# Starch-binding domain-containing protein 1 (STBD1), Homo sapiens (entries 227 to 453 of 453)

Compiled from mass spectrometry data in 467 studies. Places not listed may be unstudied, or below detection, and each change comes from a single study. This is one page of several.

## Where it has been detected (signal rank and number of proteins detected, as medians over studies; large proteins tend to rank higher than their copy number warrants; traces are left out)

• HEK293T cells (Homo sapiens with Severe acute respiratory syndrome coronavirus 2): #3600 of 5200 (1 study)
• IMR-90 cells: #4400 of 7500 (1 study)
• vertebra: #3800 of 5700 (1 study)
• SNU-423 cells: #4100 of 6600 (1 study)
• HT-1080 cells: #4800 of 8900 (1 study)
• HAP1 cells: #4500 of 7800 (4 studies, 2900 to 5500)
• SUM159PT cells: #3800 of 5500 (1 study)
• renal proximal tubular epithelial cells: #4400 of 7500 (1 study)
• fibroblasts (Homo sapiens with human cytomegalovirus): #4200 of 6600 (1 study)
• iPSC-derived cardiac cells: #4300 of 6800 (1 study)
• hTERT RPE-1 cells: #4600 of 7800 (2 studies, 4400 to 4800)
• tumor pericytes: #3900 of 5600 (1 study)
• renal proximal tubular epithelial cells (Homo sapiens with BK polyomavirus): #4500 of 7500 (1 study)
• synovial membrane: #4300 of 7000 (1 study)
• induced pluripotent stem cells: #4500 of 7500 (2 studies, 4400 to 4700)
• MIA PaCa-2 cells: #4400 of 7000 (1 study)
• ovarian tumor: #5000 of 8900 (1 study)
• leukemic stem/progenitor cells: #4700 of 7800 (1 study)
• U-87 MG cells: #4700 of 7900 (2 studies, 4300 to 5000)
• iPSC-derived astrocytes (Homo sapiens with JC polyomavirus): #4600 of 7600 (1 study)
• A549-ACE2 cells (Homo sapiens with Severe acute respiratory syndrome coronavirus 2): #4200 of 6300 (1 study)
• lung tumor: #4400 of 6600 (3 studies, 3000 to 4600)
• A375 cells: #5100 of 9000 (1 study)
• glioma stem cells: #5000 of 8500 (2 studies, 3300 to 6600)
• A549-ACE2 cells: #4300 of 6300 (1 study)
• HFFF-TERT fibroblasts (Homo sapiens with human cytomegalovirus): #4700 of 7300 (1 study)
• A431 cells: #4900 of 8000 (2 studies, 4800 to 4900)
• MCF10A cells: #4700 of 7300 (4 studies, 2700 to 4900)
• HEK293 cells: #5100 of 8700 (9 studies, middle half 4300 to 5800)
• U2OS cells: #5200 of 8700 (3 studies, 2500 to 5400)
• NCI-H2030 cells: #4900 of 7900 (1 study)
• 1321N1 cells: #5800 of 11000 (1 study)
• HEK293T cells: #5100 of 8500 (5 studies, 3900 to 5800)
• QBI-293 cells: #4700 of 7000 (1 study)
• organotypic epidermis: #4700 of 6700 (1 study)
• LM2 cells: #5000 of 7400 (1 study)
• WM239A cells: #4900 of 7100 (1 study)
• Flp-In T-REx 293 cells: #5400 of 8300 (1 study)
• prefrontal cortex: #5600 of 8500 (1 study)
• T-REx-293 cells: #5700 of 8900 (1 study)
• mobilized peripheral blood CD34+ cells: #5700 of 8300 (1 study)
• head and neck squamous cell carcinoma tumor: #6300 of 9200 (1 study)

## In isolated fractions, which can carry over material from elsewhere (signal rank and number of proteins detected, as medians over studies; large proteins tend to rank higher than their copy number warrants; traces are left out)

• BJ fibroblasts, protein aggregates: #130 of 1500 (1 study)
• liver, microsomes: #230 of 3800 (1 study)
• adipocytes, mitochondria: #230 of 2000 (1 study)
• HEK293T cells, REEP5-positive ER membrane vesicles: #450 of 3700 (1 study)
• Huh7 cells, polysomes (Homo sapiens with Zika virus): #240 of 960 (1 study)
• liver, RIPA-insoluble fraction: #320 of 1600 (1 study)
• Huh7 cells, polysomes: #280 of 990 (1 study)
• HEK293 cells, polysome fractions 11-20: #450 of 2300 (1 study)
• Huh7 cells, cytoplasm: #730 of 5700 (1 study)
• A549 cells, late endosomes (Homo sapiens with Influenza A virus): #990 of 7200 (1 study)
• A549 cells, early endosomes (Homo sapiens with Influenza A virus): #1000 of 7400 (1 study)
• liver, low-speed pellet: #840 of 3600 (1 study)
• Caco-2 cells, membranes: #760 of 2600 (1 study)

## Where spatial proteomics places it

• endoplasmic reticulum: liver, HEK293 cells, SGBS adipocytes, THP-1 cells, A549 cells

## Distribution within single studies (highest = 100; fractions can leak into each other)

• prostate cancer cell lines 100, kidney cancer cell lines 88, liver cancer cell lines 77, central nervous system cancer cell lines 77, down to bone cancer cell lines 19
• HCC1954 cells 100, BT-549 cells 76, HCC70 cells 66, HCC1569 cells 65, down to HCC1187 cells 42
• hepatocytes 100, hepatic stellate cells 2, Kupffer cells 1, liver sinusoidal endothelial cells 1
• foreskin fibroblasts 100, embryoid bodies 21, induced pluripotent stem cells 18
• CCRF-HSB-2 cells 100, TALL-104 cells 67, P30-OHKUBO cells 38, LC4-1 cells 34, down to Jurkat cells 4
• SU.86.86 cells 100, KYSE-270 cells 9
• Caco-2 cells membranes 100, SK-BR-3 cells membranes 24, PNT2 cells membranes 6
• adipocytes 100, white adipose tissue 72, stromal vascular fraction 16
• Huh7 cells 100, HuH-1 cells 68, Hep3B cells 66, PLC/PRF/5 cells 35, down to HLF cells 6
• MCF7 cells 100, NCI-H1975 cells 88, SK-MEL-2 cells 64, A431 cells 48, down to BLM cells 18
• PANC-1 cells 100, SW1990 cells 26, Panc 10.05 cells 14, HPAC cells 6, down to MIA PaCa-2 cells 3
• HepG2 cells 100, U2OS cells 68, GAMG cells 65, RKO cells 41, down to K562 cells 2
• Huh7 cells 100, HuH-1 cells 69, Hep3B cells 66, PLC/PRF/5 cells 35, down to HLF cells 6
• fractions of HEK293T cells: REEP5-positive ER membrane vesicles 100, microsomes 13, whole 4
• fractions of HEK293T cells: SEC61b-positive ER membrane vesicles 100, microsomes 27, whole 8

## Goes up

• human 22Rv1 prostate cancer cells; long-term zinc treatment vs untreated: 1.7x (n=3)
• human 22Rv1 prostate cancer cells; PeS-9 (4 µM, 48 h) vs DMSO vehicle: quantified only in PeS-9 48 h (n=3)
• human A549 lung adenocarcinoma cells; dexamethasone (1 µM, 48 h) vs untreated: 2.3x (n=4)
• human acute myeloid leukaemia cells; TGS1 knockdown vs control shRNA: 1.5x (n=3)
• human bone marrow-derived mesenchymal stromal cells expanded in culture; adipogenic differentiation (14 days) vs undifferentiated: 2x (n=5)
• human BT-549 breast cancer cells vs human MCF-10A breast epithelial cells; BT-549 triple-negative breast cancer cells vs non-tumorigenic MCF-10A cells: 1.5x (n=9)
• human C3A hepatocellular carcinoma cells; 3D culture vs 2D culture: 1.8x (n=3)
• engineered cardiac microtissues from human embryonic stem cell-derived cardiomyocytes and fibroblasts; hESC-macrophage engraftment vs no macrophages, day 14: 1.6x (n=9)
• differentiated epithelial cells of human colon organoids grown in vitro vs stem cells of human colon organoids grown in vitro; differentiated cells vs stem cells: 4x (n=3)
• goblet cells of human colon organoids grown in vitro vs stem cells of human colon organoids grown in vitro; goblet cells vs stem cells: 2x (n=3)
• cultured human cancer cells carrying mutant p53 R273H; p53 and p62 double knockdown vs control shRNA: 1.7x (n=2)
• cultured human cells (FamB set); Torin plus ATR inhibitor vs Torin alone: 1.6x (n=4)
• cultured human cells; STM METTL3 inhibitor vs DMSO: 1.8x (n=4)
• adipocytes differentiated in culture from stromal vascular fraction cells of human subcutaneous adipose tissue; rosiglitazone vs solvent control: 11x (n=7)
• microdissected parenchymal regions of pancreas from pancreatic ductal adenocarcinoma patients; neoplastic parenchyma vs histologically healthy acinar parenchyma: 2.7x (n=9)
• human GSC456 glioblastoma stem cells; YRDC knockdown vs control knockdown, both in high threonine medium: 1.5x (n=4)
• human HCC827 lung adenocarcinoma cells; gefitinib-resistant HCC827/GR vs parental HCC827: 1.7x (n=3)
• human HEK293 cells; COX6B1 knockout vs wild type: 2.1x (n=3)
• human HEK293 cells; ATP5F1B knockout vs wild type: 2.2x (n=3)
• human HEK293T cells; HBO1 overexpression vs empty vector: quantified only in HBO1 overexpression (n=3)
• human HEK293T cells; chronic heat stress 39 °C for 1 day vs 37 °C, Hsp90α knockout: 1.9x (n=3)
• human HEK293T cells; chronic heat stress 39 °C for 4 days vs 37 °C, Hsp90α knockout: 1.5x (n=3)
• human HEK293T cells; chronic heat stress 39 °C for 4 days vs 37 °C, Hsp90β knockout: 1.7x (n=3)
• CD34-positive hematopoietic stem cells from mobilized peripheral blood of healthy donors, expanded in vitro; 14 days on 3D PDMS scaffolds vs day 0: 2.3x (n=4)
• human HFF-1 foreskin fibroblasts; HCMV infection (72 h) vs mock, in wild-type cells: 1.7x (n=4)
• human HFF-1 foreskin fibroblasts; HCMV infection (72 h) vs mock, in ZAP knockout cells: 1.6x (n=4)
• human HMC3 microglial cells; narciclasine (24 h) vs DMSO: 1.7x (n=3)
• human HMC3 microglial cells; Torin2 (24 h) vs DMSO: 1.5x (n=3)
• human HT29 colorectal cancer cells; PHD2 and GSTP1 double knockout vs control: 1.8x (n=3)
• induced hepatocytes differentiated from human iPSCs in culture vs human induced pluripotent stem cells; induced hepatocytes vs iPSCs, both control: quantified only in iHep control (n=5)
• H9 human embryonic stem cells differentiating into induced neurons by NGN2 induction; day 1 vs day 0 of neuronal differentiation: 4.3x (n=2)
• H9 human embryonic stem cells differentiating into induced neurons by NGN2 induction; day 2 vs day 0 of neuronal differentiation: 12x (n=2)
• H9 human embryonic stem cells differentiating into induced neurons by NGN2 induction; day 4 vs day 0 of neuronal differentiation: 7.5x (n=2)
• H9 human embryonic stem cells differentiating into induced neurons by NGN2 induction; day 6 vs day 0 of neuronal differentiation: 5.6x (n=2); this study has 3 more such comparisons
• human iPSC-derived cells carrying doxycycline-inducible NGN2, cultured feeder-free; day 7 of neuronal induction vs undifferentiated iPSCs: 1.8x (n=3)
• human iPSC-derived cardiomyocytes; day 60 vs day 5 of maturation, wild type: 8.7x (n=3)
• human iPSC-derived cardiomyocytes; day 60 vs day 5 of maturation, cTnC D65A mutant: 3.5x (n=3)
• human induced pluripotent stem cells differentiated into keratinocytes in culture; day 17 of differentiation vs day 0: 7.4x (n=5)
• human KOLF2.1J iPSCs differentiated into neurons in culture; day 3 of neuronal differentiation vs undifferentiated iPSCs: 14x (n=5)
• human KOLF2.1J iPSCs differentiated into neurons in culture; day 7 of neuronal differentiation vs undifferentiated iPSCs: 3.8x (n=5)
• human KOLF2.1J iPSCs differentiated into neurons in culture; day 10 of neuronal differentiation vs undifferentiated iPSCs: 2.5x (n=5)
• human KOLF2.1J iPSCs differentiated into neurons in culture; day 14 of neuronal differentiation vs undifferentiated iPSCs: 4x (n=5)
• human KOLF2.1J iPSCs differentiated into neurons in culture; day 21 of neuronal differentiation vs undifferentiated iPSCs: 3.9x (n=5)
• human NGN3-inducible iPSC-derived neurons (NGN3m line) differentiated in culture; day 5 vs day 0 of doxycycline-induced NGN3 differentiation: quantified only in Day 5 (n=3)
• human NGN3-inducible iPSC-derived neurons (NGN3m line) differentiated in culture; day 5 vs day 3 of doxycycline-induced NGN3 differentiation: 1.9x (n=3)
• human Ff-I01 iPSCs differentiated into hepatocyte-like cells in 2D culture; day 11 of differentiation vs day 0 iPSCs: 2.5x (n=3)
• human Ff-I01 iPSCs differentiated into hepatocyte-like cells in 2D culture; day 13 of differentiation vs day 0 iPSCs: 13x (n=3)
• human Ff-I01 iPSCs differentiated into hepatocyte-like cells in 2D culture; day 17 of differentiation vs day 0 iPSCs: 46x (n=2)
• human Ff-I01 iPSCs differentiated into hepatocyte-like cells in 2D culture; day 21 of differentiation vs day 0 iPSCs: 56x (n=3)
• human jejunal enteroids derived from adult stem cells; apical-out suspension culture vs Matrigel culture, both in differentiation medium for 6 days: 5.7x (n=4)
• human JMSU1 bladder cancer cells; erdafitinib-resistant vs parental: 1.6x (n=3)
• left ventricular myocardial tissue of human adults; aortic valve stenosis vs mitral valve regurgitation: 1.6x (n=17)
• fresh-frozen tumour tissue from patients with liver or bile duct cancers; hepatocellular carcinoma vs intrahepatic cholangiocarcinoma on normal liver: 4.3x (n=6)
• human LNCaP cells grown in charcoal-stripped serum medium; 10 nM R1881 vs ethanol vehicle: 2x (n=3)
• human MCF7 breast cancer cells; long-term estrogen-deprived (LTED) vs parental, both serum-starved and unstimulated: 2.6x (n=3)
• human MCF7 breast cancer cells; tamoxifen-resistant (TAMR) vs parental, both serum-starved and unstimulated: 1.7x (n=3)
• human MCF7 breast cancer cells; long-term estrogen-deprived (LTED) cells in their own estrogen-free medium vs parental cells in normal medium: 3x (n=3)
• human MCF7 breast cancer cells; long-term estrogen deprivation vs parental regular medium: 2.1x (n=3)
• human MDA-MB-231 breast cancer cells; palbociclib (7 days) vs DMSO, in serum-containing medium: 1.7x (n=2)
• human MDA-MB-231 breast cancer cells; palbociclib (7 days) vs DMSO, serum-free medium for the last 24 h: 1.4x (n=3)
• human MDA-MB-231 breast cancer cells; Melbourne Medium vs conventional DMEM, both in 2D culture: 1.7x (n=4)
• human MDA-MB-231 breast cancer cells vs human MCF-10A breast epithelial cells; MDA-MB-231 triple-negative breast cancer cells vs non-tumorigenic MCF-10A cells: 2x (n=9)
• in vitro polarized macrophages derived from blood monocytes of healthy donors; M1 polarization (LPS + IFN-gamma) vs M2 polarization (IL-4 + IL-13): 2.3x (n=3)
• primary human myotubes differentiated in culture from skeletal muscle myoblasts in serum-free medium; IGF1 supplementation vs none, day 3 of differentiation: 2.5x (n=4)
• primary human myotubes differentiated in culture from skeletal muscle myoblasts in serum-free medium; IGF1 supplementation vs none, day 5 of differentiation: 2.2x (n=4)
• primary human myotubes differentiated in culture from skeletal muscle myoblasts in serum-free medium; IGF1 supplementation vs none, day 9 of differentiation: 2.8x (n=4)
• primary human myotubes differentiated in culture from skeletal muscle myoblasts in serum-free medium; IGF1 supplementation vs none, day 10 of differentiation: 4.5x (n=4)
• primary human myotubes differentiated in culture from skeletal muscle myoblasts in serum-free medium; day 10 vs day 1 of differentiation, with IGF1: 1.5x (n=4)
• human PANC-1 pancreatic cancer cells; RMC-7977 (168 h) vs DMSO: 2.2x (n=3)
• human PaTu-8902 pancreatic cancer cells; 500 nM brequinar (7 days) vs DMSO: 2.5x (n=3)
• human PaTu-8902 pancreatic cancer cells; 5 uM brequinar (7 days) vs DMSO: 2.4x (n=3)
• human PC3 prostate cancer cells vs human RWPE-1 benign prostate epithelial cells; PC3 prostate cancer cells vs benign RWPE-1 cells, both in MEM: 1.8x (n=3)
• primary human hepatocytes in culture; interleukin-6 plus acetaminophen vs interleukin-6 alone (6 h): 1.7x (n=3)
• orthotopic tumours from human LNCaP prostate cancer cells grown in the prostate of male nude mice; castration-resistant LNCaP-AI vs hormone-naive LNCaP tumours: 7.8x (n=3)
• human induced pluripotent stem cell-derived retinal pigment epithelium monolayers; 48 h after enzymatic dissociation vs undissociated monolayer: 1.3x (n=3)
• human RPE1 cells arrested in G1 with palbociclib; palbociclib 6 days vs 2 days: 1.5x (n=3)
• human RPE1 cells arrested in G1 with palbociclib; palbociclib alone (enlarged) vs palbociclib plus Torin1 for 6 days: 1.4x (n=3)
• in vitro differentiated human SGBS adipocytes; 10 µM TBBPA vs DMSO (4 days): 1.9x (n=4)
• in vitro differentiated human SGBS adipocytes; 10 µM TBBPS vs DMSO (4 days): 1.7x (n=4)
• in vitro differentiated human SGBS adipocytes; rosiglitazone vs DMSO (8 days): 1.8x (n=3)
• human SH-SY5Y neuroblastoma cells; FT671 vs DMSO, undifferentiated: 1.8x (n=3)
• human SH-SY5Y neuroblastoma cells; retinoic acid in 10% FBS for 6 days vs undifferentiated: 2.5x (n=3)
• human SH-SY5Y neuroblastoma cells; retinoic acid then retinoic acid plus TPA in 10% FBS for 6 days vs undifferentiated: 4.2x (n=3)
• human SH-SY5Y neuroblastoma cells; retinoic acid then retinoic acid plus TPA in 3% FBS for 6 days vs undifferentiated: 2.2x (n=3)
• sonicate fluid from arthroplasty components removed at revision surgery from people; periprosthetic joint infection vs non-infectious arthroplasty failure: 6.4x (n=24)
• human pluripotent stem cells differentiating into cerebral organoids; 8 days vs 0 min of differentiation: 3.6x (n=4)
• human SW1222 colorectal cancer cells; hypoxia vs normoxia, both at pH 7.4: 1.8x (n=3)
• human SW1222 colorectal cancer cells; hypoxia vs normoxia, both at pH 6.4: 3x (n=3)
• human SW1222 colorectal cancer cells; acidic pH 6.4 vs pH 7.4, both in hypoxia: 1.7x (n=3)
• human WI-38 fibroblast cells; aging vs control: 1.9x

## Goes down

• human ASC/TERT1 adipose-derived mesenchymal stem cells carrying a control shRNA vector; osteogenic induction for 14 days vs growth medium (day 0), control shRNA cells: 2.1x (n=3)
• surgically resected breast tissue from patients with triple-negative breast cancer; triple-negative breast tumor vs matched adjacent non-tumor tissue: 1.8x (n=9)
• differentiated brown adipocytes cultured from human supraclavicular adipose tissue; siRNA vs scrambled control siRNA: 2.3x (n=4)
• human clear cell renal cell carcinoma (ccRCC) cell line cells; STBD1 siRNA knockdown vs control siRNA: 2x (n=3)
• human cultured cells; influenza A virus infection vs mock: 2x (n=3)
• cultured human cells (FamB set); Torin vs DMSO: 1.4x (n=4)
• cultured human cells; FBL knockdown vs scrambled control, 48 h: 1.4x (n=3)
• cultured human cells; FBL knockdown vs scrambled control, 96 h: 1.4x (n=3)
• laser-microdissected epithelial cells from human fallopian tube lesions and high-grade serous carcinoma; invasive carcinoma vs FOXJ1-negative epithelium: 1.8x (n=6)
• immature hepatocytes (day 16 of differentiation) derived from human embryonic stem cells; HNF4A DNA-binding domain deletion vs wild type, at day 16: 4.8x (n=4)
• 3D spheroids of primary human hepatocytes; serum-free substitute vs fetal bovine serum at seeding, 1 week culture: 1.7x (n=4)
• 3D spheroids of primary human hepatocytes; serum-free substitute vs fetal bovine serum at seeding, 2 weeks culture: 2.2x (n=4)
• 3D spheroids of primary human hepatocytes; serum-free substitute vs fetal bovine serum at seeding, 3 weeks culture: 1.6x (n=4)
• human induced pluripotent stem cells 201B7 vs human dermal fibroblasts HDF1388 in culture; iPSC 201B7 vs parental dermal fibroblasts: 5.4x (n=3)
• infrarenal abdominal aorta tissue from human adults; aneurysm tissue without thrombus vs control aorta: quantified only in Control aorta (n=5)
• human induced pluripotent stem cells differentiated into keratinocytes in culture; passage 0 vs day 17 of differentiation: 4.4x (n=5)
• liver tissue from patients with hepatocellular carcinoma; hepatocellular carcinoma tumor vs adjacent non-tumor tissue: 3.8x (n=124)
• liver tissue of hepatocellular carcinoma patients; hepatocellular carcinoma tumor vs matched adjacent non-tumor tissue: 3.7x (n=8)
• formalin-fixed paraffin-embedded liver tissue from patients with hepatocellular carcinoma; lymphocyte-rich hepatocellular carcinoma vs adjacent normal tissue: 1.9x (n=13)
• immune cell-depleted cell pellets (tumor, hepatocyte and stromal cells) from liver tissue of patients with hepatocellular carcinoma; hepatocellular carcinoma tumor vs adjacent non-tumorous liver: 2.3x (n=29)
• RIPA-soluble protein fraction of human liver tissue; severe alcohol-related hepatitis vs healthy liver: 1.6x (n=11)
• lung tissue of non-small cell lung cancer patients; lung tumor vs normal tumor-adjacent tissue: 1.7x (n=25)
• membrane proteins from human lung adenocarcinoma cell lines; CL1-5 cell line vs CL1-0 cell line: 1.7x (n=3)
• early-stage non-small cell lung cancer tumours; squamous cell carcinoma vs adenocarcinoma: 1.3x (n=32)
• early-stage non-small cell lung cancer tumours; large cell neuroendocrine carcinoma vs adenocarcinoma: 1.6x (n=10)
• human high-grade serous ovarian cancer cells; MEK inhibitor (72 h) vs DMSO: quantified only in DMSO (n=3)
• laser-microdissected cells from formalin-fixed prostate tissue of a patient with signet ring cell carcinoma; signet ring carcinoma cells vs non-cancerous epithelial cells: 4.5x (n=3)
• human RWPE-1 benign prostate epithelial cells; KSFM vs MEM culture medium in RWPE-1 cells: 1.7x (n=3)
• human SH-SY5Y neuroblastoma cells; differentiated vs undifferentiated, wild type: 33x (n=3)
• sputum of people with cystic fibrosis; ELX/TEZ/IVA treatment vs baseline before treatment: 1.7x (n=23)
• human SUM159 breast cancer cells; MZ1-resistant vs parental: 1.8x (n=4)

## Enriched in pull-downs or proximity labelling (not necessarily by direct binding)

• streptavidin pull-downs of biotinylated proteins from human cells expressing TurboID constructs; TurboID-KCNK3 pull-down vs YFP or empty-vector control: quantified only in TurboID-KCNK3 (n=4)
• streptavidin pull-downs from human HEK293 Flp-In cells expressing doxycycline-induced TurboID-NUDT5, grown with adenosine and biotin vs streptavidin pull-downs from human HEK293 Flp-In cells expressing doxycycline-induced TurboID-GFP, grown with adenosine and biotin; TurboID-NUDT5 vs TurboID-GFP: 2.7x (n=3)
• streptavidin pull-downs of biotinylated proteins from human HMC-1.2 mast cell leukemia cells expressing IRE1α-TurboID vs streptavidin pull-downs of biotinylated proteins from human HMC-1.2 mast cell leukemia cells expressing V5-TurboID; IRE1α-TurboID vs V5-TurboID control, both with DMSO: quantified only in IRE1a DMSO (n=3)
• streptavidin pull-downs of miniTurbo proximity labelling in human KBM7 cells; APH1A-miniTurbo pull-down vs GFP-miniTurbo, both DMSO: 3.9x (n=3)
• streptavidin pull-downs of biotinylated proteins from human MRC-5/hTERT lung fibroblasts expressing TurboID fusions; IFNAR1-TurboID vs Lyn11-GFP-TurboID, no IFN-α2: quantified only in IFNAR1 0 min (n=2)
• streptavidin pull-downs of biotinylated proteins from human MRC-5/hTERT lung fibroblasts expressing TurboID fusions; IFNAR1-TurboID vs Lyn11-GFP-TurboID, both with IFN-α2 for 20 min: quantified only in IFNAR1 20 min (n=3)
• streptavidin pull-downs of biotinylated proteins from human MRC-5/hTERT lung fibroblasts expressing TurboID fusions; IFNAR1-TurboID vs Lyn11-GFP-TurboID, both with IFN-α2 for 60 min: quantified only in IFNAR1 60 min (n=3)
• streptavidin pull-downs from a human pancreatic cell line (KP4, Suit-2 or h6c7) expressing BirA* constructs; BirA*-KRasG12V pull-down vs BirA* alone, cells on plastic dishes: quantified only in KRas plastic (n=3)
• BioID proximity-labelled proteins from human T-REx HEK293 cells; NS2A BioID vs negative control: 7.7x (n=3)
• BioID proximity-labelled proteins from human T-REx HEK293 cells; NS4A BioID vs negative control: 9.6x (n=4)
• BioID proximity-labelled proteins from human T-REx HEK293 cells; NS4B BioID vs negative control: 9.4x (n=4)
• APEX2 proximity-labelling streptavidin pull-downs from human U2OS Flp-In T-REx cells expressing mitochondria-anchored FRB-FIS1; APEX2-ULK1-K46I vs APEX2 alone, both tethered to mitochondria: 3.5x (n=3)

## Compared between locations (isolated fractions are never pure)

• Homo sapiens; primary adipocytes vs stromal vascular fraction: 6.1x higher (n=7)
• Homo sapiens CD4+ T cells; membrane/organelle fraction vs cytosol, resting cells: 6.7x higher (n=3)
• Homo sapiens; fibroblasts vs iPSCs: 5.5x higher (n=3)
• Homo sapiens foreskin fibroblasts; nuclear vs cytoplasmic fraction, mock-infected: 2.2x lower (n=3)
• human HEK293T cells expressing cleavable epitope-tagged REEP5; microsomes vs cell lysate: 3.2x higher (n=3)
• human HEK293T cells expressing cleavable epitope-tagged SEC61b; microsomes vs cell lysate: 3x higher (n=3)
• Homo sapiens; hepatic stellate cells vs hepatocytes: 43x lower (n=3)
• Homo sapiens; liver sinusoidal endothelial cells vs hepatocytes: 510x lower (n=3)
• Homo sapiens; islets vs exocrine tissue, non-pregnant: 2.3x higher (n=6)
• Homo sapiens; RKO cells vs iPSCs: 3.1x higher (n=3)
• Homo sapiens; visceral vs subcutaneous adipose tissue: 1.7x lower (n=32)
• Homo sapiens; whole adipose tissue vs stromal vascular fraction: 4.6x higher (n=7)

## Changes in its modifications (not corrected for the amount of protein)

• K164 ubiquitylation (GlyGly on lysine) (O95210): left atrial appendage tissue of patients undergoing cardiac valve surgery; atrial fibrillation vs sinus rhythm: 3.5x higher (n=3)
• S145 phosphorylation (O95210): human HaCaT cells; 10% serum (10 min) vs untreated: 16x higher (n=4)
• S145 phosphorylation (O95210): human retinal pigment epithelial cells; okadaic acid vs untreated: 1.6x higher (n=3)
• S148 phosphorylation (O95210): human ACHN kidney cancer cells with RICTOR shRNA vs human ACHN kidney cancer cells with scrambled shRNA; RICTOR shRNA vs scrambled shRNA, both not irradiated: 2.8x higher (n=4)
• S148 phosphorylation (O95210): human BT-474 cells; 10% serum (10 min) vs untreated: 40x higher (n=4)
• S194 phosphorylation (O95210): human PANC-1 pancreatic carcinoma cells; vvDD-IL2 vaccinia virus infection vs mock: 3.4x higher (n=4)
• S211 phosphorylation (O95210): human HaCaT cells; 10% serum (10 min) vs untreated: 9.3x higher (n=4)
• S211 phosphorylation (O95210): left ventricle myocardium of adult humans; advanced heart failure vs non-failing control: 3.3x lower (n=8)
• S211 phosphorylation (O95210): human hepatocellular carcinoma cells, phosphopeptide-enriched; glucagon vs vehicle: quantified only in glucagon (n=4)
• S211 phosphorylation (O95210): human OVCAR5 ovarian cancer cells; cisplatin for 24 h vs untreated, V5-CT45 cells: quantified only in CT45 untreated (n=4)
• S97 phosphorylation (O95210): human RPE1 epithelial cells; DYRK1B-SFB overexpression (doxycycline, 36 h) vs DYRK1B control line: 6.4x higher (n=2)